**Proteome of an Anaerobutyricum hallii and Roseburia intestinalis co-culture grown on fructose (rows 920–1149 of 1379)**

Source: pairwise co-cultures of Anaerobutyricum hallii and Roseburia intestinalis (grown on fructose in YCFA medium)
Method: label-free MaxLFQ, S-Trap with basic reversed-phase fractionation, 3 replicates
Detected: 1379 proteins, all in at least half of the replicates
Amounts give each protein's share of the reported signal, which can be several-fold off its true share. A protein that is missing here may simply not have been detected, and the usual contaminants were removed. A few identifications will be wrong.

gene or accession,name,organism,share (ppm),seen in
WP_006857485.1,flagellar basal body-associated FliL family protein,Roseburia intestinalis,110,2/3
WP_006858461.1,NimC/NimA family protein,Roseburia intestinalis,110,3/3
WP_096239005.1,Asp-tRNA(Asn)/Glu-tRNA(Gln) amidotransferase subunit GatA,Anaerobutyricum hallii,110,2/3
WP_006858121.1,type I restriction-modification system subunit M,Roseburia intestinalis,110,3/3
WP_006855572.1,RNA methyltransferase,Roseburia intestinalis,110,3/3
WP_096238979.1,hydroxymethylbilane synthase,Anaerobutyricum hallii,110,3/3
WP_006855924.1,TrkA family potassium uptake protein,Roseburia intestinalis,110,3/3
WP_096239187.1,cobalamin biosynthesis protein CobW,Anaerobutyricum hallii,110,2/3
WP_006857495.1,flagellar protein export ATPase FliI,Roseburia intestinalis,110,3/3
WP_006858492.1,iron-only hydrogenase system regulator,Roseburia intestinalis,110,2/3
WP_006857959.1,polysaccharide deacetylase family protein,Roseburia intestinalis,100,2/3
WP_096238843.1,DNA topoisomerase (ATP-hydrolyzing) subunit B,Anaerobutyricum hallii,100,2/3
WP_006856968.1,hypothetical protein,Roseburia intestinalis,100,2/3
WP_006855582.1,carbohydrate ABC transporter permease,Roseburia intestinalis,100,2/3
WP_006857407.1,tRNA threonylcarbamoyladenosine dehydratase,Roseburia intestinalis,100,3/3
WP_006855134.1,hypothetical protein,Roseburia intestinalis,100,3/3
WP_006856359.1,energy-coupling factor transporter ATPase,Roseburia intestinalis,100,3/3
WP_006855392.1,HAMP domain-containing histidine kinase,Roseburia intestinalis,100,2/3
WP_021907103.1,dihydroorotase,Anaerobutyricum hallii,100,2/3
WP_006857091.1,NAD(P)/FAD-dependent oxidoreductase,Roseburia intestinalis,100,3/3
WP_096240572.1,ribonuclease J,Anaerobutyricum hallii,100,3/3
WP_006855609.1,alpha-galactosidase,Roseburia intestinalis,100,2/3
WP_006856506.1,DHH family phosphoesterase,Roseburia intestinalis,100,3/3
WP_006859628.1,TlpA family protein disulfide reductase,Roseburia intestinalis,100,2/3
WP_044998431.1,nucleoid-associated protein,Roseburia intestinalis,100,3/3
WP_015522174.1,energy-coupling factor transporter ATPase,Roseburia intestinalis,100,2/3
WP_006855389.1,hypothetical protein,Roseburia intestinalis,100,3/3
WP_096238984.1,precorrin-2 C(20)-methyltransferase,Anaerobutyricum hallii,100,3/3
WP_006856186.1,kappa-carrageenase,Roseburia intestinalis,100,3/3
WP_006857935.1,alpha/beta hydrolase,Roseburia intestinalis,100,3/3
WP_134523446.1,choloylglycine hydrolase family protein,Roseburia intestinalis,100,2/3
WP_096240951.1,valine--tRNA ligase,Anaerobutyricum hallii,100,2/3
WP_006857774.1,ATP synthase F1 subunit delta,Roseburia intestinalis,99,3/3
WP_006858313.1,PhoH family protein,Roseburia intestinalis,99,2/3
WP_044999466.1,glycosylase,Roseburia intestinalis,99,3/3
WP_006857880.1,glycogen debranching protein,Roseburia intestinalis,99,3/3
WP_006856487.1,peptidyl-prolyl cis-trans isomerase,Roseburia intestinalis,98,2/3
WP_022113005.1,redox-sensing transcriptional repressor Rex,Roseburia intestinalis,98,3/3
WP_096241365.1,leucyl aminopeptidase,Anaerobutyricum hallii,97,3/3
WP_006856580.1,stage 0 sporulation family protein,Roseburia intestinalis,97,2/3
WP_044999475.1,Uma2 family endonuclease,Roseburia intestinalis,97,2/3
WP_044998902.1,histidine phosphatase family protein,Roseburia intestinalis,97,3/3
WP_096240967.1,ATP-dependent metallopeptidase FtsH/Yme1/Tma family protein,Anaerobutyricum hallii,96,3/3
WP_006856673.1,hypothetical protein,Roseburia intestinalis,96,2/3
WP_006857350.1,hypothetical protein,Roseburia intestinalis,95,2/3
WP_044998810.1,family 43 glycosylhydrolase,Roseburia intestinalis,95,2/3
WP_006858615.1,tRNA (adenosine(37)-N6)-threonylcarbamoyltransferase complex transferase subunit TsaD,Roseburia intestinalis,94,3/3
WP_006856411.1,methionyl aminopeptidase,Roseburia intestinalis,94,3/3
WP_006859153.1,methionyl-tRNA formyltransferase,Roseburia intestinalis,94,2/3
WP_096239023.1,shikimate dehydrogenase,Anaerobutyricum hallii,93,3/3
WP_096241107.1,dUTP diphosphatase,Anaerobutyricum hallii,93,3/3
WP_006858090.1,50S ribosomal protein L7ae,Roseburia intestinalis,93,2/3
WP_006856013.1,altronate dehydratase,Roseburia intestinalis,93,3/3
WP_006855347.1,patatin family protein,Roseburia intestinalis,92,2/3
WP_015560597.1,Cell division protein FtsI/penicillin-binding protein 2,Roseburia intestinalis,92,3/3
WP_006859443.1,ankyrin repeat domain-containing protein,Roseburia intestinalis,92,2/3
WP_096239485.1,BMP family ABC transporter substrate-binding protein,Anaerobutyricum hallii,91,2/3
WP_021906144.1,protein jag,Anaerobutyricum hallii,91,3/3
WP_006855248.1,histidinol-phosphate transaminase,Roseburia intestinalis,91,3/3
WP_006855285.1,fibronectin type III domain protein,Roseburia intestinalis,91,2/3
WP_006855966.1,Holliday junction branch migration DNA helicase RuvB,Roseburia intestinalis,91,3/3
WP_044998441.1,SGNH/GDSL hydrolase family protein,Roseburia intestinalis,91,2/3
WP_096239673.1,maltodextrin glucosidase,Anaerobutyricum hallii,91,2/3
WP_006858589.1,ABC-ATPase domain-containing protein,Roseburia intestinalis,91,2/3
WP_006859255.1,Stp1/IreP family PP2C-type Ser/Thr phosphatase,Roseburia intestinalis,91,3/3
WP_134523043.1,glycosyltransferase,Roseburia intestinalis,90,3/3
WP_096239213.1,AAA family ATPase,Anaerobutyricum hallii,90,2/3
WP_006857655.1,DNA repair protein RecN,Roseburia intestinalis,90,3/3
WP_006856953.1,ABC-F family ATP-binding cassette domain-containing protein,Roseburia intestinalis,90,3/3
WP_096240481.1,biosynthetic-type acetolactate synthase large subunit,Anaerobutyricum hallii,89,2/3
WP_096239454.1,NADH-quinone oxidoreductase subunit NuoF,Anaerobutyricum hallii,89,3/3
WP_096239063.1,HPr family phosphocarrier protein,Anaerobutyricum hallii,89,2/3
WP_022113273.1,sugar ABC transporter permease,Roseburia intestinalis,89,2/3
WP_096241271.1,serine acetyltransferase,Anaerobutyricum hallii,89,2/3
WP_134523142.1,type I pullulanase,Roseburia intestinalis,89,2/3
WP_096239729.1,2-hydroxyacyl-CoA dehydratase,Anaerobutyricum hallii,88,2/3
WP_044998471.1,3-hydroxyacyl-ACP dehydratase FabZ,Roseburia intestinalis,88,2/3
WP_006857201.1,response regulator,Roseburia intestinalis,88,3/3
WP_006855387.1,hypothetical protein,Roseburia intestinalis,88,3/3
WP_006855586.1,beta-phosphoglucomutase,Roseburia intestinalis,88,2/3
WP_134523328.1,proline--tRNA ligase,Roseburia intestinalis,88,3/3
WP_006855385.1,glycosyl hydrolase family 18,Roseburia intestinalis,87,2/3
WP_006855137.1,hypothetical protein,Roseburia intestinalis,87,2/3
WP_006856216.1,arsenate reductase family protein,Roseburia intestinalis,87,3/3
WP_006855856.1,aminotransferase class I/II-fold pyridoxal phosphate-dependent enzyme,Roseburia intestinalis,87,3/3
WP_006859632.1,transcription elongation factor GreA,Roseburia intestinalis,87,2/3
WP_015560648.1,homoserine O-succinyltransferase,Roseburia intestinalis,87,3/3
WP_096240558.1,polysaccharide deacetylase family protein,Anaerobutyricum hallii,86,2/3
WP_096241159.1,uracil phosphoribosyltransferase,Anaerobutyricum hallii,86,2/3
WP_096240564.1,U32 family peptidase,Anaerobutyricum hallii,86,2/3
WP_044998439.1,hypothetical protein,Roseburia intestinalis,86,2/3
WP_096239423.1,signal recognition particle protein,Anaerobutyricum hallii,85,3/3
WP_006857082.1,16S rRNA (adenine(1518)-N(6)/adenine(1519)-N(6))-dimethyltransferase RsmA,Roseburia intestinalis,85,2/3
WP_118597014.1,prephenate dehydratase,Roseburia intestinalis,85,2/3
WP_006856687.1,ABC transporter ATP-binding protein,Roseburia intestinalis,85,3/3
WP_044999409.1,3-dehydroquinate synthase,Roseburia intestinalis,85,2/3
WP_006855185.1,hypothetical protein,Roseburia intestinalis,85,2/3
WP_006857315.1,molybdate ABC transporter substrate-binding protein,Roseburia intestinalis,85,2/3
WP_006857225.1,ABC transporter ATP-binding protein,Roseburia intestinalis,85,2/3
WP_006858715.1,hypothetical protein,Roseburia intestinalis,85,2/3
WP_096241145.1,SAM-dependent methyltransferase,Anaerobutyricum hallii,85,2/3
WP_006855797.1,DUF4981 domain-containing protein,Roseburia intestinalis,84,2/3
WP_006857511.1,methyl-accepting chemotaxis protein,Roseburia intestinalis,83,2/3
WP_096239538.1,Cys-tRNA(Pro) deacylase,Anaerobutyricum hallii,83,2/3
WP_006856983.1,tRNA guanosine(34) transglycosylase Tgt,Roseburia intestinalis,83,3/3
WP_006857493.1,hypothetical protein,Roseburia intestinalis,82,2/3
WP_044999612.1,RNA methyltransferase,Roseburia intestinalis,82,3/3
WP_006856612.1,NAD-dependent protein deacylase,Roseburia intestinalis,82,2/3
WP_096240863.1,biosynthetic-type acetolactate synthase large subunit,Anaerobutyricum hallii,82,2/3
WP_006855577.1,DUF5110 domain-containing protein,Roseburia intestinalis,81,2/3
WP_006856933.1,DUF4364 family protein,Roseburia intestinalis,81,2/3
WP_015521471.1,ATP-binding protein,Roseburia intestinalis,81,3/3
WP_006856725.1,carbohydrate kinase family protein,Roseburia intestinalis,81,2/3
WP_044999396.1,endopeptidase La,Roseburia intestinalis,81,3/3
WP_006855522.1,biosynthetic-type acetolactate synthase large subunit,Roseburia intestinalis,80,3/3
WP_021908021.1,YicC family protein,Anaerobutyricum hallii,80,2/3
WP_006856352.1,VanW family protein,Roseburia intestinalis,79,3/3
WP_006858620.1,magnesium transporter,Roseburia intestinalis,79,2/3
WP_118589920.1,fibronectin type III domain-containing protein,Roseburia intestinalis,79,3/3
WP_006855905.1,hypothetical protein,Roseburia intestinalis,79,2/3
WP_006858911.1,RIP metalloprotease RseP,Roseburia intestinalis,79,2/3
WP_006857589.1,flagellar M-ring protein FliF,Roseburia intestinalis,79,2/3
WP_022112671.1,TIGR00159 family protein,Roseburia intestinalis,78,2/3
WP_006855768.1,glycoside hydrolase family 27 protein,Roseburia intestinalis,78,2/3
WP_006857933.1,5'-methylthioadenosine/S-adenosylhomocysteine nucleosidase,Roseburia intestinalis,78,2/3
WP_044998615.1,GNAT family N-acetyltransferase,Roseburia intestinalis,78,3/3
WP_096239591.1,fibronectin/fibrinogen-binding protein,Anaerobutyricum hallii,78,2/3
WP_006856677.1,glycosyltransferase family 2 protein,Roseburia intestinalis,78,2/3
WP_022112191.1,response regulator transcription factor,Roseburia intestinalis,77,2/3
WP_096238845.1,fumarate hydratase,Anaerobutyricum hallii,77,2/3
WP_096239566.1,homoserine dehydrogenase,Anaerobutyricum hallii,77,2/3
WP_006855811.1,,Roseburia intestinalis,77,3/3
WP_015561327.1,sugar ABC transporter permease,Roseburia intestinalis,77,2/3
WP_006855411.1,VanW family protein,Roseburia intestinalis,76,3/3
WP_022112841.1,TlyA family RNA methyltransferase,Roseburia intestinalis,76,3/3
WP_006857017.1,polyamine aminopropyltransferase,Roseburia intestinalis,76,2/3
WP_044998618.1,GGDEF and EAL domain-containing protein,Roseburia intestinalis,76,2/3
WP_006856270.1,hypothetical protein,Roseburia intestinalis,76,2/3
WP_006857020.1,agmatine deiminase,Roseburia intestinalis,76,2/3
WP_006857924.1,tRNA 4-thiouridine(8) synthase ThiI,Roseburia intestinalis,76,2/3
WP_096239058.1,ATP-dependent zinc metalloprotease FtsH,Anaerobutyricum hallii,76,2/3
WP_006858350.1,rRNA maturation RNase YbeY,Roseburia intestinalis,76,2/3
WP_044999027.1,glycosyltransferase family 2 protein,Roseburia intestinalis,75,3/3
WP_006855620.1,alpha/beta hydrolase,Roseburia intestinalis,75,2/3
WP_055299508.1,CdaR family transcriptional regulator,Anaerobutyricum hallii,75,2/3
WP_006858032.1,4Fe-4S binding protein,Roseburia intestinalis,75,2/3
WP_082241371.1,,Roseburia intestinalis,74,3/3
WP_096241018.1,molecular chaperone HtpG,Anaerobutyricum hallii,74,2/3
WP_044999495.1,Asp-tRNA(Asn)/Glu-tRNA(Gln) amidotransferase subunit GatC,Roseburia intestinalis,74,2/3
WP_096241378.1,UDP-N-acetylmuramate--L-alanine ligase,Anaerobutyricum hallii,74,2/3
WP_006856057.1,30S ribosomal protein S12 methylthiotransferase RimO,Roseburia intestinalis,73,3/3
WP_006855717.1,class I SAM-dependent RNA methyltransferase,Roseburia intestinalis,73,3/3
WP_006858558.1,LTA synthase family protein,Roseburia intestinalis,73,2/3
WP_044999498.1,Asp-tRNA(Asn)/Glu-tRNA(Gln) amidotransferase subunit GatA,Roseburia intestinalis,73,2/3
WP_006857733.1,ABC transporter ATP-binding protein,Roseburia intestinalis,72,2/3
WP_006858624.1,hypothetical protein,Roseburia intestinalis,72,3/3
WP_006857770.1,ATP synthase F1 subunit epsilon,Roseburia intestinalis,72,2/3
WP_134523305.1,PHP domain-containing protein,Roseburia intestinalis,72,3/3
WP_006856719.1,alpha/beta hydrolase,Roseburia intestinalis,72,3/3
WP_096239871.1,,Anaerobutyricum hallii,72,2/3
WP_021907393.1,UDP-N-acetylglucosamine 1-carboxyvinyltransferase,Anaerobutyricum hallii,72,2/3
WP_006856061.1,pantetheine-phosphate adenylyltransferase,Roseburia intestinalis,72,2/3
WP_015561231.1,NAD(+) synthase,Roseburia intestinalis,71,3/3
WP_044999101.1,FlgN protein,Roseburia intestinalis,71,3/3
WP_096240239.1,30S ribosomal protein S12 methylthiotransferase RimO,Anaerobutyricum hallii,71,2/3
WP_006857214.1,"selenide, water dikinase SelD",Roseburia intestinalis,71,3/3
WP_044998453.1,substrate-binding domain-containing protein,Roseburia intestinalis,71,3/3
WP_015560075.1,aminotransferase class I/II-fold pyridoxal phosphate-dependent enzyme,Roseburia intestinalis,70,3/3
WP_006856169.1,ABC transporter ATP-binding protein,Roseburia intestinalis,70,2/3
WP_006858089.1,bifunctional oligoribonuclease/PAP phosphatase NrnA,Roseburia intestinalis,70,3/3
WP_006859692.1,SMI1/KNR4 family protein,Roseburia intestinalis,70,2/3
WP_006857875.1,thiamine phosphate synthase,Roseburia intestinalis,70,3/3
WP_044998494.1,type II CRISPR RNA-guided endonuclease Cas9,Roseburia intestinalis,69,3/3
WP_096241102.1,FAD-dependent oxidoreductase,Anaerobutyricum hallii,69,2/3
WP_006856533.1,arabinosidase,Roseburia intestinalis,69,3/3
WP_006857822.1,DUF2974 domain-containing protein,Roseburia intestinalis,69,2/3
WP_006857712.1,uridine kinase,Roseburia intestinalis,69,3/3
WP_096239074.1,methionine adenosyltransferase,Anaerobutyricum hallii,69,2/3
WP_006855460.1,ABC-F family ATP-binding cassette domain-containing protein,Roseburia intestinalis,68,3/3
WP_006856075.1,bifunctional phosphoribosyl-AMP cyclohydrolase/phosphoribosyl-ATP diphosphatase HisIE,Roseburia intestinalis,68,3/3
WP_006856553.1,hypothetical protein,Roseburia intestinalis,68,2/3
WP_134523462.1,hypothetical protein,Roseburia intestinalis,68,2/3
WP_134523417.1,glycoside hydrolase family 127 protein,Roseburia intestinalis,67,2/3
WP_006858277.1,reducing end xylose-releasing exo-oligoxylanase,Roseburia intestinalis,67,2/3
WP_021906994.1,XTP/dITP diphosphatase,Anaerobutyricum hallii,67,2/3
WP_096241392.1,ATP synthase F1 subunit gamma,Anaerobutyricum hallii,67,2/3
WP_006858210.1,LacI family transcriptional regulator,Roseburia intestinalis,67,2/3
WP_096239356.1,NAD(P)/FAD-dependent oxidoreductase,Anaerobutyricum hallii,67,2/3
WP_123864884.1,ATP-dependent zinc metalloprotease FtsH,Anaerobutyricum hallii,67,2/3
WP_006857838.1,ATP-binding cassette domain-containing protein,Roseburia intestinalis,66,2/3
WP_096239365.1,endopeptidase La,Anaerobutyricum hallii,66,3/3
WP_006855878.1,undecaprenyl-phosphate glucose phosphotransferase,Roseburia intestinalis,66,2/3
WP_006856640.1,NAD-dependent epimerase/dehydratase family protein,Roseburia intestinalis,66,2/3
WP_006857876.1,hydroxyethylthiazole kinase,Roseburia intestinalis,66,2/3
WP_006855754.1,dihydropteroate synthase,Roseburia intestinalis,66,3/3
WP_096241277.1,asparagine--tRNA ligase,Anaerobutyricum hallii,65,2/3
WP_006857531.1,hypothetical protein,Roseburia intestinalis,65,2/3
WP_096239357.1,NUDIX hydrolase,Anaerobutyricum hallii,65,2/3
WP_006855958.1,glutamate 5-kinase,Roseburia intestinalis,65,2/3
WP_006856731.1,methyl-accepting chemotaxis protein,Roseburia intestinalis,65,2/3
WP_006855782.1,LacI family transcriptional regulator,Roseburia intestinalis,65,2/3
WP_096240497.1,PTS glucitol/sorbitol transporter subunit IIC,Anaerobutyricum hallii,64,2/3
WP_006857734.1,hypothetical protein,Roseburia intestinalis,64,2/3
WP_006855672.1,hypothetical protein,Roseburia intestinalis,64,2/3
WP_015520466.1,Cof-type HAD-IIB family hydrolase,Roseburia intestinalis,64,2/3
WP_006855868.1,4-(cytidine 5'-diphospho)-2-C-methyl-D-erythritol kinase,Roseburia intestinalis,63,3/3
WP_006859685.1,erythromycin esterase family protein,Roseburia intestinalis,63,2/3
WP_006856638.1,glycosyltransferase,Roseburia intestinalis,63,3/3
WP_006855566.1,type III-A CRISPR-associated RAMP protein Csm3,Roseburia intestinalis,63,3/3
WP_006858484.1,glycoside hydrolase family 31 protein,Roseburia intestinalis,63,2/3
WP_044999545.1,peptidase M64,Roseburia intestinalis,63,2/3
WP_096240841.1,NADP-dependent isocitrate dehydrogenase,Anaerobutyricum hallii,63,2/3
WP_006856944.1,DUF1311 domain-containing protein,Roseburia intestinalis,63,2/3
WP_006855348.1,NfeD family protein,Roseburia intestinalis,63,3/3
WP_006857744.1,16S rRNA (guanine(527)-N(7))-methyltransferase RsmG,Roseburia intestinalis,63,2/3
WP_044999537.1,ribosome biogenesis GTPase YlqF,Roseburia intestinalis,63,3/3
WP_022112982.1,penicillin-binding protein,Roseburia intestinalis,62,3/3
WP_021906674.1,3-isopropylmalate dehydratase small subunit 2,Anaerobutyricum hallii,62,2/3
WP_015560827.1,J domain-containing protein,Roseburia intestinalis,62,2/3
WP_006856071.1,ATP phosphoribosyltransferase regulatory subunit,Roseburia intestinalis,62,3/3
WP_006858945.1,isoprenyl transferase,Roseburia intestinalis,62,2/3
WP_021906775.1,citrate/2-methylcitrate synthase,Anaerobutyricum hallii,61,2/3
WP_044999528.1,hypothetical protein,Roseburia intestinalis,61,2/3
WP_096241545.1,S1 RNA-binding domain-containing protein,Anaerobutyricum hallii,61,2/3
WP_006855803.1,MBL fold metallo-hydrolase,Roseburia intestinalis,61,2/3
WP_006856228.1,hypothetical protein,Roseburia intestinalis,61,2/3
WP_006859159.1,aspartate carbamoyltransferase regulatory subunit,Roseburia intestinalis,61,2/3
WP_096240330.1,2-isopropylmalate synthase,Anaerobutyricum hallii,61,2/3
WP_096239869.1,LCP family protein,Anaerobutyricum hallii,60,2/3
WP_006855904.1,hypothetical protein,Roseburia intestinalis,60,3/3